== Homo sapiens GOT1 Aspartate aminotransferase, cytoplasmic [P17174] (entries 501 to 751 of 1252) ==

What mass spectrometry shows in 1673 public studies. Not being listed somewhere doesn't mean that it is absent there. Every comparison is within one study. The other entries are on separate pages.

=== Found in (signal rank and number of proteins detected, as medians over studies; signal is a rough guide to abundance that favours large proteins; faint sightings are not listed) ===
- gingival fibroblasts (Homo sapiens with Human alphaherpesvirus 1): rank 870 of 5200 (1 study)
- HFF-1 cells: rank 830 of 4700 (4 studies, 740 to 940)
- brain microvascular endothelial cells: rank 840 of 4900 (5 studies, 770 to 2000)
- hESC-derived organoids: rank 1000 of 7200 (1 study)
- HGEK-16 gingival keratinocytes: rank 670 of 3100 (1 study)
- ocular surface: rank 490 of 1600 (1 study)
- 3D intestinal model: rank 400 of 1100 (1 study)
- distal colon: rank 490 of 1600 (1 study)
- iPSC-derived retinal pigment epithelium: rank 1100 of 7600 (1 study)
- bronchoalveolar lavage fluid: rank 460 of 1400 (4 studies, 340 to 550)
- Flp-In T-REx 293 cells: rank 1100 of 8300 (1 study)
- olfactory mucosa: rank 710 of 3300 (1 study)
- 786-O cells: rank 500 of 1600 (3 studies, 360 to 860)
- HFFF-TERT fibroblasts: rank 1000 of 6900 (2 studies, 900 to 1200)
- RKO cells: rank 900 of 5200 (9 studies, middle half 600 to 1100)
- dermal fibroblasts: rank 910 of 5300 (10 studies, middle half 860 to 1100)
- alveolar type 2 epithelial cells: rank 630 of 2600 (1 study)
- PLB-985 cells: rank 960 of 5900 (1 study)
- low-density neutrophils: rank 710 of 3200 (1 study)
- neurons: rank 950 of 5800 (1 study)
- SK-HEP-1 cells: rank 750 of 3600 (1 study)
- CD34+ hematopoietic stem/progenitor cells: rank 1000 of 7000 (1 study)
- urine: rank 520 of 1700 (8 studies, middle half 420 to 750)
- thyroid: rank 570 of 2000 (2 studies, 360 to 780)
- skull: rank 810 of 4200 (2 studies, 720 to 910)
- bronchial epithelial cells (Homo sapiens with Severe acute respiratory syndrome coronavirus 2): rank 920 of 5400 (1 study)
- iPSC-derived endothelial cells: rank 1000 of 6700 (1 study)
- podocytes: rank 650 of 2700 (2 studies, 530 to 770)
- hematopoietic stem cells: rank 740 of 3500 (1 study)
- cardiac fibroblasts: rank 710 of 3200 (2 studies, 520 to 900)
- lung microvascular endothelial cells: rank 850 of 4600 (1 study)
- adrenal gland: rank 1000 of 6300 (3 studies, 770 to 1500)
- DKFZ-BT66 cells: rank 960 of 5700 (1 study)
- brown adipocytes: rank 700 of 3100 (1 study)
- exocrine pancreas: rank 960 of 5800 (2 studies, 700 to 1200)
- A375R cells: rank 950 of 5600 (1 study)
- maternal-fetal contact region: rank 440 of 1200 (1 study)
- KURAMOCHI cells: rank 910 of 5100 (1 study)
- ovarian carcinoma: rank 850 of 4400 (1 study)
- HFFF-TERT fibroblasts (Homo sapiens with Vaccinia virus): rank 1100 of 6900 (2 studies, 900 to 1200)
- NCI-H838 cells: rank 720 of 3100 (1 study)
- H441 cells: rank 1100 of 7600 (3 studies, 760 to 1600)
- WM239A cells: rank 1100 of 7200 (1 study)
- SGBS preadipocytes: rank 660 of 2600 (1 study)
- teratoma: rank 760 of 3400 (1 study)
- endometrium: rank 810 of 4000 (1 study)
- naive pluripotent stem cells: rank 850 of 4300 (1 study)
- Hs 578T cells: rank 980 of 5600 (2 studies, 410 to 1500)
- bronchial epithelial cells (Homo sapiens with Severe acute respiratory syndrome-related coronavirus): rank 960 of 5400 (1 study)
- MD55A3 cells: rank 1100 of 7700 (1 study)
- brain organoids (Homo sapiens with Oropouche virus): rank 940 of 5200 (1 study)
- HGEK-16 gingival keratinocytes (Homo sapiens with Aggregatibacter aphrophilus with Aggregatibacter actinomycetemcomitans): rank 750 of 3300 (1 study)
- HPB-ALL cells: rank 740 of 3200 (1 study)
- iPSC-derived podocytes: rank 760 of 3400 (1 study)
- melanoma tumor: rank 680 of 2700 (1 study)
- trophectoderm stem cells: rank 720 of 3000 (1 study)
- colorectal tumor: rank 830 of 4000 (5 studies, 470 to 1500)
- BxPC-3 cells: rank 760 of 3300 (3 studies, 750 to 760)
- synovial fibroblasts: rank 840 of 4100 (2 studies, 790 to 890)
- 3D intestinal model (Homo sapiens with Entamoeba histolytica): rank 460 of 1200 (1 study)
- HUVEC: rank 1000 of 6300 (6 studies, 760 to 1500)
- SK-MEL-28 cells: rank 1100 of 7000 (2 studies, 750 to 1500)
- RT-112 cells: rank 670 of 2600 (2 studies, 270 to 1100)
- tear fluid: rank 690 of 2700 (6 studies, 540 to 900)
- SUIT-2.028 cells: rank 550 of 1700 (1 study)
- bronchial epithelial cells: rank 810 of 3700 (3 studies, 730 to 890)
- U1 cells (Homo sapiens with Human immunodeficiency virus 1): rank 1100 of 6400 (1 study)
- bone marrow mesenchymal stromal cells: rank 920 of 4800 (2 studies, 500 to 1300)
- Expi293F cells: rank 780 of 3400 (1 study)
- alveoli: rank 500 of 1400 (1 study)
- Huh7 xenograft tumor (Homo sapiens with Mus musculus): rank 890 of 4400 (1 study)
- activated CD4+ T cells: rank 780 of 3400 (1 study)
- RPTEC/TERT1 cells: rank 770 of 3300 (2 studies, 710 to 830)
- lens: rank 420 of 980 (1 study)
- internal thoracic artery endothelial cells: rank 740 of 3000 (1 study)
- HPDE cells: rank 680 of 2500 (1 study)
- HK-2 cells (Homo sapiens with Severe acute respiratory syndrome coronavirus 2): rank 890 of 4300 (1 study)
- SIG-M5 cells: rank 1000 of 5800 (1 study)
- dermal lymphatic endothelial cells: rank 920 of 4600 (1 study)
- A549-ACE2 cells (Homo sapiens with Severe acute respiratory syndrome-related coronavirus): rank 1000 of 5700 (1 study)
- BT-549 cells: rank 1000 of 5900 (4 studies, 390 to 1100)
- induced regulatory T cells: rank 800 of 3500 (1 study)
- OVCAR-3 cells: rank 1200 of 7300 (3 studies, 950 to 1500)
- transplanted colon organoids: rank 940 of 4700 (1 study)
- SK-N-BE(2) cells (Homo sapiens with Human alphaherpesvirus 3): rank 1000 of 5600 (1 study)
- lung adenocarcinoma cells: rank 1000 of 5600 (3 studies, 620 to 2300)
- liver endothelial cells: rank 1300 of 8400 (1 study)
- LN-229 cells: rank 740 of 2900 (1 study)
- KARPAS-45 cells: rank 800 of 3400 (1 study)
- HCCLM3 cells: rank 1100 of 5800 (1 study)
- SeAx cells: rank 820 of 3500 (1 study)
- meibomian gland carcinoma cells: rank 850 of 3800 (1 study)
- HFFF2 cells: rank 1100 of 6700 (1 study)
- SU.86.86 cells: rank 1200 of 7900 (1 study)
- SiHa cells: rank 530 of 1400 (1 study)
- T24 cells: rank 920 of 4400 (4 studies, 310 to 940)
- oral squamous cell carcinoma: rank 940 of 4600 (1 study)
- aortic endothelial cells: rank 1100 of 6100 (2 studies, 960 to 1200)
- MOLT-16 cells: rank 810 of 3400 (1 study)
- MOLM-13 cells: rank 980 of 4800 (4 studies, 530 to 1300)
- LP-1 cells: rank 1300 of 8100 (1 study)
- MRC-5 cells: rank 840 of 3500 (3 studies, 660 to 1300)
- tumor interstitial fluid: rank 520 of 1400 (2 studies, 350 to 700)
- HFE cells: rank 580 of 1700 (1 study)
- NCI-H1568 cells: rank 1200 of 7200 (1 study)
- duodenum: rank 520 of 1300 (2 studies, 410 to 630)
- neuroblastoma cells: rank 560 of 1600 (3 studies, 190 to 1300)
- GSC456 glioblastoma stem cells: rank 1200 of 7000 (1 study)
- double-positive cells: rank 1100 of 5800 (1 study)
- cholangiocytes: rank 1200 of 7500 (1 study)
- brain endothelial cells: rank 1300 of 8500 (1 study)
- exocrine pancreas parenchyma: rank 710 of 2500 (1 study)
- blood outgrowth endothelial cells: rank 1300 of 8300 (1 study)
- SUIT-2 cells: rank 690 of 2300 (2 studies, 520 to 850)
- NCI-H23 cells: rank 1100 of 5400 (2 studies, 720 to 1400)
- Ewing sarcoma cells: rank 1200 of 7300 (1 study)
- esophageal epithelium: rank 720 of 2500 (1 study)
- neural stem cell spheroids: rank 740 of 2600 (1 study)
- LN-18 cells: rank 690 of 2300 (1 study)
- HPNE cells: rank 1000 of 4900 (1 study)
- neural progenitor cells: rank 1100 of 5700 (5 studies, 730 to 1500)
- pancreatic tumor: rank 1000 of 5100 (4 studies, 850 to 1300)
- head and neck squamous cell carcinoma tumor: rank 1400 of 9200 (1 study)
- SW1710 cells: rank 730 of 2500 (1 study)
- iPSC-derived cardiomyocyte differentiation culture: rank 960 of 4400 (1 study)
- carotid artery: rank 680 of 2200 (1 study)
- MEL202 R625G-DEG cells: rank 1300 of 7900 (1 study)
- PEER cells: rank 850 of 3400 (1 study)
- anterior lens capsule: rank 1100 of 5500 (1 study)
- MOLT-4 cells: rank 1100 of 5600 (2 studies, 1000 to 1200)
- urothelial tumoroids: rank 910 of 3800 (1 study)
- synovial membrane: rank 1200 of 7000 (1 study)
- urothelial tumor cells: rank 900 of 3700 (1 study)
- lung tumor: rank 1000 of 4700 (5 studies, 510 to 1600)
- cultured breast cell line: rank 1200 of 6900 (1 study)
- KM12 cells: rank 1100 of 5500 (2 studies, 390 to 1800)
- HFF-1 cells (Homo sapiens with Monkeypox virus): rank 820 of 3000 (1 study)
- HFF-1 cells (Homo sapiens with Human betaherpesvirus 5): rank 1100 of 5100 (1 study)
- lung endothelial cells: rank 1400 of 8500 (1 study)
- mobilized peripheral blood CD34+ cells: rank 1400 of 8300 (1 study)
- coronary artery endothelial cells: rank 940 of 3900 (4 studies, 620 to 1800)
- endothelial colony forming cells: rank 1400 of 8300 (1 study)
- B-ALL cells: rank 640 of 1800 (1 study)
- breast: rank 980 of 4200 (4 studies, 770 to 1500)
- HEK293T cells (Homo sapiens with Human immunodeficiency virus 2): rank 430 of 820 (1 study)
- ES-2 cells: rank 1000 of 4800 (1 study)
- Calu-3 cells: rank 1300 of 7400 (2 studies, 1000 to 1600)
- umbilical vein endothelial cells: rank 1100 of 5400 (5 studies, 380 to 1600)
- bone marrow mesenchymal progenitor cells: rank 900 of 3500 (1 study)
- CD8+ T cell clones: rank 810 of 2800 (1 study)
- neutrophils: rank 820 of 2900 (5 studies, 790 to 1400)
- UT-7 cells: rank 1200 of 5900 (1 study)
- cardiac endothelial cells: rank 1400 of 8400 (1 study)
- platelets: rank 880 of 3300 (6 studies, 750 to 1900)
- vertebra: rank 1200 of 5700 (1 study)
- blood platelets: rank 850 of 3000 (2 studies, 660 to 1000)
- low-grade serous ovarian carcinoma cell lines: rank 1100 of 5500 (1 study)
- kidney endothelial cells: rank 1400 of 8500 (1 study)
- HSB-2 cells: rank 900 of 3300 (1 study)
- aqueous humor: rank 480 of 940 (4 studies, 380 to 760)
- HFFF-TERT fibroblasts (Homo sapiens with Human betaherpesvirus 5): rank 1300 of 7000 (2 studies, 1100 to 1500)
- differentiated neural progenitor cells: rank 1200 of 5900 (1 study)
- MRC-5 cells (Homo sapiens with Simian adenovirus Y25 with Severe acute respiratory syndrome coronavirus 2): rank 1200 of 5900 (1 study)
- bone marrow stromal stem cells: rank 950 of 3700 (1 study)
- OCI cells: rank 840 of 2900 (1 study)
- PC-3 and PC-3M cells: rank 800 of 2600 (1 study)
- ABC-1 cells: rank 900 of 3300 (1 study)
- neural stem cells: rank 1400 of 8400 (2 studies, 1300 to 1600)
- HEK293T cells (Homo sapiens with Human immunodeficiency virus 1): rank 440 of 800 (1 study)
- leukemic stem/progenitor cells: rank 1400 of 7800 (1 study)
- HMC3 cells: rank 1400 of 8100 (2 studies, 520 to 2300)
- decidua: rank 690 of 1900 (1 study)
- ARPE-19 cells: rank 1300 of 6600 (2 studies, 990 to 1600)
- cytotrophoblast progenitor cells: rank 860 of 2900 (1 study)
- CD4+ T cells: rank 1100 of 5200 (4 studies, 720 to 3100)
- HEL92.1.7 cells: rank 1200 of 5800 (1 study)
- NT2 cells: rank 1200 of 6100 (2 studies, 1200 to 1300)
- RPMI-8226 cells: rank 1200 of 6200 (2 studies, 1100 to 1400)
- kidney organoids: rank 990 of 3800 (2 studies, 730 to 1300)
- KGN cells: rank 1000 of 4100 (3 studies, 990 to 1100)
- pericytes: rank 1300 of 6500 (1 study)
- skin dermal-epidermal junction: rank 490 of 920 (1 study)
- appendix: rank 720 of 2000 (1 study)
- feces: rank 400 of 610 (1 study)
- CHLA-266 cells: rank 850 of 2700 (1 study)
- prostate cancer cells: rank 1400 of 7100 (3 studies, 370 to 1800)
- HL-60 cells: rank 1100 of 4600 (6 studies, 500 to 1600)
- fibroblasts (Homo sapiens with Murine respirovirus): rank 1400 of 7300 (1 study)
- naive B cells: rank 940 of 3300 (2 studies, 740 to 1100)
- AC16 cells (Homo sapiens with Severe acute respiratory syndrome coronavirus 2): rank 1100 of 4400 (1 study)
- blood neutrophils: rank 1000 of 3800 (9 studies, middle half 740 to 1100)
- regulatory T cells: rank 920 of 3100 (1 study)
- oral squamous cell carcinoma tissue: rank 680 of 1700 (1 study)
- lung: rank 1100 of 4000 (8 studies, middle half 560 to 1200)
- visceral adipose tissue: rank 740 of 2000 (2 studies, 520 to 970)
- skin tumor: rank 1300 of 6500 (1 study)
- sputum: rank 710 of 1800 (3 studies, 330 to 1100)
- T cells: rank 1000 of 3700 (7 studies, 380 to 1500)
- colon organoids: rank 960 of 3300 (3 studies, 400 to 1200)
- KG-1a cells: rank 1300 of 6000 (1 study)
- SUP-T1 cells: rank 860 of 2700 (2 studies, 770 to 950)
- femoral artery: rank 1000 of 3600 (1 study)
- vitreous humor: rank 410 of 600 (2 studies, 370 to 440)
- spleen: rank 950 of 3200 (1 study)
- monocyte-derived mature dendritic cells: rank 1000 of 3900 (1 study)
- foreskin fibroblasts: rank 920 of 3000 (3 studies, 850 to 1600)
- SK-N-SH cells (Homo sapiens with West Nile virus): rank 960 of 3200 (1 study)
- MDA-MB-436 cells: rank 690 of 1600 (1 study)
- CD4+CCR6+ T cells: rank 1200 of 5000 (1 study)
- liver sinusoidal endothelial cells: rank 1400 of 6800 (1 study)
- C-33 A cells: rank 630 of 1400 (1 study)
- frontal lobe: rank 930 of 3000 (1 study)
- SET-2 cells: rank 1300 of 5900 (1 study)
- skeletal muscle myotubes: rank 1000 of 3400 (2 studies, 840 to 1200)
- CD3+ T cells: rank 960 of 3100 (1 study)
- fibroblasts: rank 1300 of 5700 (6 studies, 610 to 2100)
- peripheral blood mononuclear cells: rank 1300 of 5900 (5 studies, 870 to 1600)
- conventional CD4+ T cells: rank 940 of 3000 (1 study)
- NBL-S cells: rank 1100 of 3900 (1 study)
- KG-1 cells: rank 1300 of 6000 (1 study)
- OCI-AML2 cells: rank 1300 of 5200 (2 studies, 720 to 1800)
- thoracic aorta: rank 1400 of 6800 (1 study)
- endothelial cells: rank 1200 of 4300 (1 study)
- infected red blood cells (Plasmodium falciparum with Homo sapiens): rank 770 of 1900 (1 study)
- outer annulus fibrosus: rank 690 of 1500 (1 study)
- pericytes (Homo sapiens with Human immunodeficiency virus 1 with Severe acute respiratory syndrome coronavirus 2): rank 1400 of 6500 (1 study)
- Burkitt lymphoma tumor: rank 1200 of 4900 (1 study)
- embryoid bodies: rank 1500 of 7200 (1 study)
- monocyte-derived mature dendritic cells (Homo sapiens with Human alphaherpesvirus 2): rank 1100 of 3900 (1 study)
- HFFF-TERT fibroblasts (Homo sapiens with human cytomegalovirus): rank 1500 of 7300 (1 study)
- cartilage chondrocytes: rank 1000 of 3100 (1 study)
- WM-266-4 cells: rank 890 of 2500 (1 study)
- SK-N-SH cells (Homo sapiens with Severe acute respiratory syndrome coronavirus 2): rank 1200 of 4600 (1 study)
- gingival crevicular fluid: rank 540 of 880 (1 study)
- BEAS-2B cells: rank 910 of 2500 (3 studies, 550 to 1200)
- aortic smooth muscle cells: rank 1300 of 5300 (1 study)
- pericytes (Homo sapiens with Severe acute respiratory syndrome coronavirus 2): rank 1500 of 6500 (1 study)
- SK-N-SH cells (Homo sapiens with Japanese encephalitis virus): rank 1000 of 3200 (1 study)
- monocyte-derived mature dendritic cells (Homo sapiens with Human alphaherpesvirus 1): rank 1100 of 3900 (1 study)
- mature monocyte-derived dendritic cells: rank 1100 of 3800 (1 study)
- adipocytes: rank 1100 of 3700 (2 studies, 480 to 1800)
- HLE-B3 cells: rank 1200 of 4600 (1 study)
- thymus: rank 1000 of 3100 (1 study)
- D283 Med cells: rank 1800 of 9600 (1 study)
- CD8+ T cells: rank 940 of 2600 (3 studies, 730 to 980)
- MDA-MB-435 cells: rank 830 of 2000 (1 study)
- fibroblastic foci: rank 820 of 2000 (2 studies, 740 to 900)
- mammary epithelial and breast cancer cell lines: rank 1200 of 4300 (1 study)
- SKOV3-IP1 cells: rank 1500 of 6300 (1 study)
- naive T cells: rank 1400 of 5400 (1 study)
- urinary bladder: rank 1000 of 3100 (2 studies, 970 to 1100)